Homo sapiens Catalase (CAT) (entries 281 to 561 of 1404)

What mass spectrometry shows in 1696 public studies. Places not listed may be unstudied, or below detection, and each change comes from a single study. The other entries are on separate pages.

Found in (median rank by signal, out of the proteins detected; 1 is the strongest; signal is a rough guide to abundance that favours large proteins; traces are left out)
* MKN cells — rank 310 of 2200 (1 study)
* aortic valve — rank 410 of 3800 (1 study)
* skin dermal-epidermal junction — rank 200 of 920 (1 study)
* upper respiratory tract swabs (Homo sapiens with Severe acute respiratory syndrome coronavirus 2) — rank 230 of 1200 (1 study)
* vestibular schwannoma — rank 160 of 530 (1 study)
* chronic lymphocytic leukemia cells — rank 420 of 3800 (3 studies, 170 to 490)
* skin mast cells — rank 360 of 2900 (1 study)
* intestinal organoid monolayers (Homo sapiens with microbial community) — rank 540 of 6300 (1 study)
* hepatocyte-like cells — rank 390 of 3300 (1 study)
* type 1 skeletal muscle fibers — rank 300 of 1900 (1 study)
* K562 cells — rank 520 of 5900 (23 studies, middle half 420 to 710)
* temporal lobe — rank 420 of 3800 (1 study)
* saliva (microbial community with Homo sapiens) — rank 240 of 1200 (2 studies, 210 to 270)
* GP2d cells — rank 540 of 6200 (1 study)
* terminal ileum — rank 270 of 1500 (1 study)
* exocrine pancreas — rank 530 of 5800 (2 studies, 270 to 790)
* cultured adipocytes — rank 540 of 6000 (1 study)
* arterial media — rank 180 of 670 (1 study)
* MOLT-16 cells — rank 400 of 3400 (1 study)
* HepG2 cells — rank 550 of 6000 (20 studies, middle half 400 to 660)
* DKFZ-BT66 cells — rank 540 of 5700 (1 study)
* 22Rv1 cells — rank 510 of 5100 (8 studies, middle half 320 to 580)
* ovarian carcinoma — rank 470 of 4400 (1 study)
* esophagus — rank 380 of 2800 (6 studies, 320 to 920)
* synovial fluid — rank 130 of 310 (3 studies, 120 to 340)
* muscle-tendon tissue — rank 390 of 3000 (1 study)
* IGROV1 cells — rank 520 of 5200 (1 study)
* type 2 skeletal muscle fibers — rank 320 of 1900 (1 study)
* SGBS preadipocytes — rank 370 of 2600 (1 study)
* decidua — rank 320 of 1900 (1 study)
* HaCaT cells (Homo sapiens with Human alphaherpesvirus 1) — rank 560 of 5800 (1 study)
* bile duct — rank 390 of 2800 (2 studies, 310 to 460)
* synovial fibroblasts — rank 470 of 4100 (2 studies, 300 to 640)
* gastric tumor tissue immune cells — rank 300 of 1600 (1 study)
* colorectal adenoma — rank 530 of 5200 (2 studies, 460 to 610)
* CD8+ T cell clones — rank 400 of 2800 (1 study)
* HFFF2 cells — rank 610 of 6700 (1 study)
* liver sinusoidal endothelial cells — rank 620 of 6800 (1 study)
* breast lobules — rank 220 of 900 (1 study)
* intervertebral disc (Homo sapiens with Mycobacterium tuberculosis) — rank 280 of 1400 (1 study)
* bone marrow plasma cells — rank 530 of 4900 (2 studies, 280 to 790)
* lung microvascular endothelial cells — rank 510 of 4600 (1 study)
* KG-1 cells — rank 590 of 6000 (1 study)
* hepatic progenitor cells — rank 440 of 3400 (1 study)
* CD4+CCR6+ T cells — rank 540 of 5000 (1 study)
* astrocytes (Homo sapiens with Severe acute respiratory syndrome coronavirus 2) — rank 580 of 5600 (1 study)
* placenta — rank 310 of 1600 (3 studies, 130 to 330)
* HEL cells — rank 580 of 5500 (1 study)
* SK-BR-3 cells — rank 580 of 5600 (3 studies, 370 to 710)
* organotypic epidermis — rank 640 of 6700 (1 study)
* brain — rank 540 of 4700 (5 studies, 310 to 2000)
* cartilage chondrocytes — rank 440 of 3100 (1 study)
* iPSC-derived retinal pigment epithelium — rank 700 of 7600 (1 study)
* jaw bone — rank 110 of 190 (1 study)
* thymus — rank 450 of 3100 (1 study)
* infrarenal aorta — rank 390 of 2300 (1 study)
* GAMG cells — rank 680 of 7000 (2 studies, 660 to 700)
* prostate cancer organoids — rank 680 of 7100 (1 study)
* naive pluripotent stem cells — rank 540 of 4300 (1 study)
* premotor cortex — rank 500 of 3700 (1 study)
* glioblastoma — rank 480 of 3400 (8 studies, middle half 300 to 810)
* prostate cancer cells — rank 550 of 4500 (4 studies, 130 to 1300)
* temporal artery — rank 530 of 4200 (1 study)
* JeKo-1 cells — rank 610 of 5500 (1 study)
* H460 cells — rank 670 of 6500 (1 study)
* pheochromocytoma cells — rank 500 of 3600 (1 study)
* LM3 cells — rank 600 of 5300 (1 study)
* Calu-3 cells — rank 720 of 7400 (2 studies, 450 to 990)
* cultured cancer cells — rank 770 of 8300 (1 study)
* HT-29 cells — rank 710 of 7100 (6 studies, 270 to 960)
* HCA2 fibroblasts — rank 380 of 2000 (1 study)
* oral squamous cell carcinoma — rank 570 of 4600 (1 study)
* dermal interstitial fluid — rank 310 of 1300 (1 study)
* Huh1 cells — rank 660 of 5900 (2 studies, 640 to 670)
* renal proximal tubular epithelial cells — rank 750 of 7500 (1 study)
* CD4+ T cells — rank 760 of 7700 (3 studies, 620 to 1500)
* ventricular zone — rank 440 of 2600 (1 study)
* tonsil — rank 520 of 3600 (2 studies, 400 to 640)
* vagina (microbial community with Homo sapiens) — rank 200 of 520 (1 study)
* left atrial appendage — rank 410 of 2200 (1 study)
* NIH:OVCAR-3 cells — rank 610 of 4900 (1 study)
* skeletal muscle — rank 400 of 2100 (17 studies, middle half 230 to 480)
* SK-OV-3 cells — rank 550 of 3900 (5 studies, 480 to 800)
* SEM cells — rank 800 of 8100 (1 study)
* prostate — rank 450 of 2500 (4 studies, 300 to 730)
* HBLAK cells — rank 440 of 2400 (1 study)
* Ewing sarcoma cells — rank 760 of 7300 (1 study)
* carotid artery — rank 410 of 2200 (1 study)
* podocytes — rank 460 of 2700 (2 studies, 360 to 560)
* glioblastoma stem cells — rank 480 of 2900 (2 studies, 390 to 580)
* PC-3 and PC-3M cells — rank 460 of 2600 (1 study)
* adipose-derived stem cells — rank 500 of 3100 (1 study)
* rectal cancer — rank 570 of 4000 (1 study)
* H292 cells — rank 370 of 1700 (1 study)
* H441 cells — rank 790 of 7600 (3 studies, 570 to 1400)
* pancreatic tumor epithelium — rank 510 of 3200 (1 study)
* SF188 cells — rank 480 of 2800 (1 study)
* proximal colon — rank 360 of 1600 (1 study)
* MCF7 and T47D cells — rank 790 of 7400 (1 study)
* pancreatic cancer cell lines — rank 540 of 3500 (1 study)
* H1944 cells — rank 480 of 2700 (1 study)
* Calu-3 cells (Homo sapiens with Severe acute respiratory syndrome coronavirus 2) — rank 790 of 7400 (4 studies, 590 to 1000)
* SK-MEL-147 cells — rank 830 of 8000 (1 study)
* pancreas — rank 470 of 2600 (7 studies, 150 to 710)
* hepatic stellate cells — rank 750 of 6400 (1 study)
* midbrain organoids — rank 620 of 4400 (2 studies, 490 to 750)
* cerebellum — rank 570 of 3700 (5 studies, 460 to 1800)
* hTERT RPE-1 cells — rank 790 of 7100 (3 studies, 740 to 1100)
* OE33 cells — rank 640 of 4600 (2 studies, 480 to 800)
* SW620 cells — rank 760 of 6500 (5 studies, 640 to 2100)
* skin fibroblasts — rank 590 of 3900 (10 studies, middle half 490 to 940)
* mammary epithelial and breast cancer cell lines — rank 630 of 4300 (1 study)
* breast tumor — rank 540 of 3200 (9 studies, middle half 350 to 640)
* renal proximal tubular epithelial cells (Homo sapiens with BK polyomavirus) — rank 830 of 7500 (1 study)
* occipital artery — rank 620 of 4200 (1 study)
* Huh7 cells — rank 780 of 6500 (12 studies, middle half 410 to 1200)
* microglia — rank 820 of 7200 (1 study)
* skeletal muscle interstitial fluid — rank 190 of 380 (1 study)
* SKOV3-IP1 cells — rank 770 of 6300 (1 study)
* distal colon — rank 390 of 1600 (1 study)
* skin tumor — rank 790 of 6500 (1 study)
* bone marrow mesenchymal stem cells — rank 730 of 5500 (2 studies, 630 to 840)
* Panc-1 cells — rank 720 of 5300 (9 studies, middle half 500 to 820)
* granulosa cells — rank 630 of 4000 (4 studies, 400 to 1400)
* aqueous humor — rank 310 of 940 (4 studies, 260 to 630)
* iPSC-derived macrophages — rank 730 of 5300 (3 studies, 360 to 770)
* cancer-associated fibroblasts — rank 820 of 6700 (2 studies, 750 to 900)
* iPSC-derived neuronal cells — rank 880 of 7600 (1 study)
* uterosacral ligament — rank 300 of 870 (1 study)
* CD4+ CAR-T cells — rank 720 of 5100 (1 study)
* HSB-2 cells — rank 580 of 3300 (1 study)
* NCI-H1975 cells — rank 750 of 5500 (2 studies, 490 to 1000)
* seminal vesicle — rank 430 of 1800 (1 study)
* Huh-7 Lunet cells — rank 520 of 2700 (1 study)
* SaOS-2 cells — rank 740 of 5400 (2 studies, 530 to 960)
* urothelial tumoroids — rank 630 of 3800 (1 study)
* Purkinje cells — rank 590 of 3400 (1 study)
* MAST109 cells — rank 960 of 8700 (1 study)
* ALL-SIL cells — rank 590 of 3300 (1 study)
* PEER cells — rank 600 of 3400 (1 study)
* QH cells — rank 620 of 3500 (1 study)
* OE19 cells — rank 600 of 3200 (1 study)
* memory T cells — rank 780 of 5500 (1 study)
* MEG-01 cells — rank 900 of 7300 (2 studies, 760 to 1000)
* 293T cells (Homo sapiens with Severe acute respiratory syndrome coronavirus 2) — rank 920 of 7600 (1 study)
* cerebrospinal fluid — rank 280 of 680 (10 studies, middle half 180 to 390)
* Mast97 cells — rank 990 of 8700 (1 study)
* H4 cells — rank 760 of 5100 (1 study)
* left ventricle myocardium — rank 560 of 2700 (2 studies, 510 to 620)
* NUGC-4 cells — rank 520 of 2300 (1 study)
* epidermis of skin equivalent — rank 650 of 3700 (1 study)
* hair shaft — rank 220 of 440 (2 studies, 190 to 260)
* MOLT-4 cells — rank 800 of 5600 (2 studies, 750 to 860)
* pancreatic cancer cells — rank 850 of 6300 (3 studies, 440 to 1400)
* NB1 cells — rank 980 of 8300 (2 studies, 840 to 1100)
* SK-N-BE(2) cells — rank 880 of 6600 (2 studies, 450 to 1300)
* WI-38 cells — rank 540 of 2500 (1 study)
* MKN45 cells — rank 540 of 2400 (1 study)
* naive T cells — rank 800 of 5400 (1 study)
* olfactory mucosa — rank 630 of 3300 (1 study)
* air-liquid interface bronchial epithelial cultures (Homo sapiens with Rhinovirus C) — rank 480 of 1900 (1 study)
* 1BR3-hTERT cells — rank 940 of 7400 (1 study)
* HFF-1 cells (Homo sapiens with Human betaherpesvirus 5) — rank 780 of 5100 (1 study)
* ERα-CALUX cells — rank 750 of 4700 (1 study)
* cardiac organoids — rank 790 of 5200 (2 studies, 490 to 1100)
* KG-1a cells — rank 850 of 6000 (1 study)
* BT-474 cells — rank 840 of 5800 (4 studies, 360 to 1400)
* NCI-H929 cells — rank 1000 of 8500 (1 study)
* pancreatic tumor stroma — rank 480 of 1900 (1 study)
* MEL202 R625G-DEG cells — rank 980 of 7900 (1 study)
* olfactory bulb — rank 610 of 3000 (2 studies, 600 to 620)
* HFF cells infected with parasites (Toxoplasma gondii with Homo sapiens) — rank 700 of 4000 (1 study)
* cervix — rank 240 of 460 (1 study)
* SUM159PT cells — rank 820 of 5600 (6 studies, 120 to 3000)
* KMS-34 cells — rank 760 of 4700 (1 study)
* HCCLM3 cells — rank 850 of 5800 (1 study)
* HUVEC-CS cells — rank 860 of 5900 (1 study)
* Caco-2 cells — rank 800 of 5200 (5 studies, 140 to 2100)
* HBEC3-KT cells — rank 760 of 4600 (1 study)
* HaCaT cells — rank 540 of 2300 (10 studies, middle half 480 to 620)
* KM12L4a cells — rank 850 of 5600 (1 study)
* Caco-2 cells (Homo sapiens with Severe acute respiratory syndrome coronavirus 2) — rank 820 of 5200 (3 studies, 460 to 1100)
* MFM223 and MDA-MB-231 cells — rank 940 of 6900 (1 study)
* tumor — rank 900 of 6200 (1 study)
* giant cell tumor of bone cells — rank 950 of 7000 (1 study)
* KCNR cells — rank 1100 of 8700 (1 study)
* glioma stem cells — rank 960 of 7000 (3 studies, 820 to 1000)
* LS174T cells — rank 790 of 4700 (2 studies, 540 to 1000)
* T47D cells — rank 750 of 4300 (8 studies, middle half 560 to 920)
* iPSC-derived cardioids — rank 780 of 4600 (1 study)
* A431 cells — rank 900 of 6200 (4 studies, 740 to 1500)
* kidney tubular epithelial cells — rank 1100 of 9200 (1 study)
* HCC1937 cells — rank 740 of 4100 (1 study)
* BLM cells — rank 1000 of 7700 (1 study)
* Ewing sarcoma xenograft tumors (Homo sapiens with Mus musculus) — rank 870 of 5600 (1 study)
* bone marrow mesenchymal stromal cells — rank 810 of 4800 (2 studies, 770 to 850)
* A375 cells — rank 880 of 5600 (16 studies, middle half 780 to 1000)
* dorsolateral prefrontal cortex — rank 620 of 2800 (1 study)
* paraganglioma — rank 690 of 3500 (1 study)
* white matter — rank 650 of 3100 (4 studies, 530 to 890)
* EGI-1 cells — rank 900 of 5800 (1 study)
* left ventricle — rank 840 of 5000 (5 studies, 390 to 980)
* A375R cells — rank 890 of 5600 (1 study)
* ABC-1 cells — rank 680 of 3300 (1 study)
* high-grade glioma — rank 700 of 3500 (2 studies, 460 to 940)
* VCaP cells — rank 950 of 6300 (2 studies, 660 to 1200)
* A549 cells (Homo sapiens with Influenza A virus) — rank 1000 of 7100 (4 studies, 550 to 1700)
* right ventricle myocardium — rank 620 of 2600 (1 study)
* gingiva — rank 460 of 1400 (1 study)
* mesenchymal stem cells — rank 830 of 4800 (4 studies, 710 to 1000)
* Flp-In T-REx 293 cells — rank 1100 of 8300 (1 study)
* osteosarcoma cells — rank 1000 of 7100 (1 study)
* DLD-1 cells — rank 780 of 4200 (8 studies, middle half 660 to 1100)
* BJ-5ta cells — rank 970 of 6400 (1 study)
* HFF-1 cells — rank 840 of 4700 (4 studies, 640 to 2200)
* Ramos cells — rank 820 of 4500 (5 studies, 440 to 1100)
* NCI-H838 cells — rank 690 of 3100 (1 study)
* SK-MEL-239 cells — rank 840 of 4700 (1 study)
* heart left ventricle — rank 680 of 3100 (5 studies, 400 to 1500)
* testicular peritubular cells — rank 620 of 2600 (2 studies, 510 to 730)
* endothelial cells — rank 810 of 4300 (1 study)
* luminal progenitor cells — rank 950 of 5800 (1 study)
* SW48 cells — rank 720 of 3400 (1 study)
* B-ALL cells — rank 530 of 1800 (1 study)
* iPSC-derived microglia — rank 860 of 4800 (4 studies, 300 to 1600)
* UMRC-2 cells — rank 610 of 2400 (1 study)
* HMEC-1 cells — rank 720 of 3300 (1 study)
* HFFF-TERT fibroblasts (Homo sapiens with human cytomegalovirus) — rank 950 of 5800 (1 study)
* NCH82 cells — rank 640 of 2600 (1 study)
* dental pulp stem cells — rank 830 of 4400 (1 study)
* perirhinal cortex — rank 880 of 4900 (1 study)
* LM2 cells — rank 1100 of 7400 (1 study)
* PEO1 cells — rank 1000 of 6300 (1 study)
* KM12C cells — rank 1000 of 6800 (1 study)
* MRC-5 cells — rank 980 of 5900 (1 study)
* A549 cells — rank 1000 of 6200 (31 studies, middle half 840 to 1300)
* VL-17A cells — rank 990 of 6100 (1 study)
* MCF7-TR cells — rank 460 of 1300 (1 study)
* ovarian clear cell carcinoma cells — rank 1000 of 6100 (1 study)
* brainstem organoids — rank 700 of 3000 (1 study)
* pancreatic ductal adenocarcinoma xenograft (Homo sapiens with Mus musculus) — rank 680 of 2800 (1 study)
* Huh7 xenograft tumor (Homo sapiens with Mus musculus) — rank 850 of 4400 (1 study)
* HEK293A cells — rank 850 of 4400 (1 study)
* hippocampus — rank 840 of 4200 (3 studies, 660 to 1100)
* T24 cells — rank 860 of 4400 (4 studies, 620 to 1500)
* T cells — rank 800 of 3700 (7 studies, 140 to 1200)
* OPM-2 cells — rank 1200 of 8100 (1 study)
* HCT116 cells — rank 920 of 4900 (33 studies, middle half 810 to 1100)
* frontal cortex — rank 800 of 3700 (5 studies, 470 to 1400)
* SD-1 cells — rank 990 of 5700 (1 study)
* inner foreskin — rank 320 of 580 (1 study)
* MRC-5 cells (Homo sapiens with Simian adenovirus Y25 with Severe acute respiratory syndrome coronavirus 2) — rank 1000 of 5900 (1 study)
* dental plaque (microbial community with Homo sapiens) — rank 650 of 2500 (1 study)
* U251 cells — rank 970 of 5400 (3 studies, 880 to 1100)
* blood plasma — rank 310 of 540 (16 studies, middle half 260 to 360)
* A549 cells (Homo sapiens with Human adenovirus C serotype 5) — rank 990 of 5600 (1 study)
* SW1990 cells — rank 1100 of 7000 (1 study)
* tumor interstitial fluid — rank 490 of 1400 (2 studies, 280 to 700)
* pancreatic islets — rank 910 of 4700 (3 studies, 700 to 1400)
* bronchial epithelial cells — rank 910 of 4600 (2 studies, 510 to 1300)
* LN-229 cells — rank 600 of 2000 (2 studies, 480 to 710)
* SU.86.86 cells — rank 1200 of 7900 (1 study)
* iPSC-derived astrocytes — rank 1100 of 6900 (3 studies, 610 to 1900)
* Jurkat cells — rank 1000 of 5600 (19 studies, middle half 960 to 1300)
* OV231 cells — rank 1200 of 7200 (1 study)
* iris — rank 720 of 2800 (1 study)
* HFFF2 cells (Homo sapiens with Human betaherpesvirus 5) — rank 1100 of 6800 (1 study)
* valve interstitial cells — rank 1200 of 7600 (1 study)
* C-28/I2 cells — rank 840 of 3800 (1 study)
* craniopharyngioma — rank 820 of 3600 (1 study)
* femoral artery — rank 830 of 3600 (1 study)
* T2 cells — rank 940 of 4700 (1 study)
* CA1 region of hippocampus — rank 1000 of 5300 (1 study)
* MDA-MB-435 cells — rank 620 of 2000 (1 study)
* HSMM-C3 cells — rank 890 of 4100 (1 study)
* osteoblasts — rank 1200 of 7100 (1 study)
* outer foreskin — rank 340 of 600 (1 study)
* choroid plexus organoids — rank 1100 of 6300 (1 study)
* urothelial tumor cells — rank 850 of 3700 (1 study)
* OCI-Ly1 cells — rank 1200 of 7900 (1 study)
* CD8+ CAR-T cells — rank 1100 of 6400 (1 study)